Acat2 (Acetyl-CoA acetyltransferase, cytosolic) in Rattus norvegicus

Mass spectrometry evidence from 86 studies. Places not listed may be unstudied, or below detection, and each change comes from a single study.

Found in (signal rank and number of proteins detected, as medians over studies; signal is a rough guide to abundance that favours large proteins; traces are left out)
- cultured neuronal cells; rank 64 of 6300 (1 study)
- PC12 cells; rank 66 of 3600 (3 studies, 60 to 380)
- cortical neurons; rank 190 of 3300 (2 studies, 63 to 330)
- spinal dorsal horn; rank 160 of 1700 (1 study)
- astrocytes; rank 190 of 2200 (2 studies, 160 to 230)
- trigeminal ganglion; rank 310 of 4800 (1 study)
- spinal cord; rank 370 of 5500 (4 studies, 280 to 1100)
- cardiac fibroblasts; rank 300 of 2800 (1 study)
- C6 cells; rank 190 of 1100 (2 studies, 180 to 210)
- INS-1 cells; rank 520 of 5000 (1 study)
- oligodendrocyte precursor cells; rank 490 of 3400 (1 study)
- ovary; rank 420 of 2400 (1 study)
- visual cortex; rank 390 of 1900 (1 study)
- brain; rank 630 of 3000 (8 studies, middle half 520 to 740)
- INS-1E cells; rank 920 of 6300 (2 studies, 550 to 1300)
- liver; rank 680 of 3000 (14 studies, middle half 580 to 900)
- muscle; rank 480 of 1400 (1 study)
- neocortex; rank 780 of 3300 (1 study)
- cardiomyocytes; rank 880 of 3500 (4 studies, 410 to 2300)
- primary hepatocytes; rank 700 of 2200 (1 study)
- medial amygdala; rank 1100 of 4500 (1 study)
- cerebellar white matter; rank 1200 of 4900 (1 study)
- primitive heart tube; rank 1400 of 7100 (1 study)
- hippocampus; rank 1100 of 4400 (9 studies, middle half 690 to 1400)
- testis; rank 940 of 3000 (4 studies, 740 to 1100)
- heart primordium; rank 1500 of 7200 (1 study)
- bone marrow mesenchymal stromal cells; rank 1600 of 7300 (1 study)
- thymus; rank 1200 of 3800 (1 study)
- NR8383 cells; rank 1500 of 6000 (1 study)
- frontal cortex; rank 1600 of 5800 (2 studies, 1100 to 2000)
- cochlea; rank 950 of 2000 (1 study)
- kidney; rank 1300 of 4000 (6 studies, 1100 to 4600)
- prostate; rank 1400 of 3900 (1 study)
- submandibular gland; rank 1500 of 4700 (1 study)
- lung; rank 1600 of 5100 (3 studies, 1300 to 1900)
- lateral septum; rank 1400 of 3800 (1 study)
- INS-1 832/13 cells; rank 1300 of 3200 (1 study)
- RCS cells; rank 1400 of 3400 (1 study)
- spermatids; rank 1600 of 4200 (1 study)
- cerebellum molecular layer; rank 2000 of 5100 (1 study)
- Sertoli cells; rank 1800 of 4400 (1 study)
- spermatocytes; rank 1800 of 4300 (1 study)
- neurointermediate lobe of pituitary; rank 2600 of 7400 (2 studies, 2000 to 3200)
- kidney tubules; rank 2400 of 5900 (1 study)
- nucleus accumbens; rank 2500 of 5900 (2 studies, 2300 to 2700)
- cardiomyocyte-neuron co-culture; rank 1600 of 2500 (1 study)
- atrial cardiomyocytes; rank 2200 of 4400 (1 study)
- medial prefrontal cortex; rank 3000 of 4500 (1 study)
- heart; rank 4300 of 6500 (2 studies, 4200 to 4400)

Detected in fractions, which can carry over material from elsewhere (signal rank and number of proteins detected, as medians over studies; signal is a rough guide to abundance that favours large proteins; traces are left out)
- cultured neuronal cells, culture medium; rank 21 of 2900 (1 study)
- PC12 cells, culture medium; rank 97 of 1600 (2 studies, 80 to 110)
- INS-1E cells, cytoplasm; rank 200 of 6800 (1 study)
- C6 cells, culture medium; rank 100 of 630 (1 study)
- cultured neurons, membranes; rank 230 of 2300 (1 study)
- prefrontal cortex, cytosol; rank 240 of 1200 (2 studies, 230 to 240)
- hippocampus, synaptoneurosomes; rank 650 of 3800 (1 study)
- liver, microsomes; rank 1000 of 5400 (1 study)

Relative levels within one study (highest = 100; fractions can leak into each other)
- liver 100, brain 76, testis 49, kidney 22, down to spleen 11
- testis 100, kidney 67, lung 46, skeletal muscle 15
- fractions of INS-1E cells: cytoplasm 100, whole 29, nucleus 1, membranes 1

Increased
- high-dose disulfiram vs control diet — liver of adult male Sprague-Dawley rats fed a standard diet — 1.7-fold (n=8)
- Fbxw7 siRNA knockdown vs non-targeting control siRNA — rat primary oligodendrocyte precursor cells differentiated into oligodendrocytes in culture for 72 h after siRNA electroporation — 1.4-fold (n=5)

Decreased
- ZSF1 obese HFpEF vs WKY control — liver of rats — 1.9-fold (n=5)
- 3D spheroid culture vs 2D monolayer culture — primary cells from DMBA-induced mammary tumours of female Wistar rats, expanded in culture — 2.3-fold (n=5)

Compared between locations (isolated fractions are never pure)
- cytoplasm vs total lysate — Rattus norvegicus INS-1E cells — 2.7-fold higher (n=3)
- membrane fraction vs total lysate — Rattus norvegicus INS-1E cells — 44-fold lower (n=3)
- nucleus vs total lysate — Rattus norvegicus INS-1E cells — 43-fold lower (n=3)
- kidney vs liver — Rattus norvegicus — 2-fold lower (n=3)
- tubules vs glomeruli, after ex vivo perifusion — Rattus norvegicus — 7.5-fold higher (n=3)
- lung vs kidney — Rattus norvegicus — 1.5-fold lower (n=4)
- leg muscle vs kidney — Rattus norvegicus — 3.9-fold lower (n=4)
- testis vs liver, both fresh frozen — Rattus norvegicus — 2.3-fold lower (n=4)
- testis vs kidney — Rattus norvegicus — 1.5-fold higher (n=4)